**SEC23-interacting protein (sec23ip), Danio rerio**

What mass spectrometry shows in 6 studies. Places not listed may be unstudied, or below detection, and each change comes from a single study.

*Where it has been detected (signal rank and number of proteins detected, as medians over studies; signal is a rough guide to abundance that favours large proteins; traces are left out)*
  PAC2 cells | rank 1500 of 6400 (1 study)
  sperm | rank 1300 of 4700 (1 study)
  liver | rank 2300 of 5200 (1 study)
  ventricle | rank 2300 of 5000 (1 study)
  atrium | rank 2500 of 5300 (1 study)
  larva | rank 3800 of 6000 (1 study)
  larval trunk | rank 3800 of 5700 (1 study)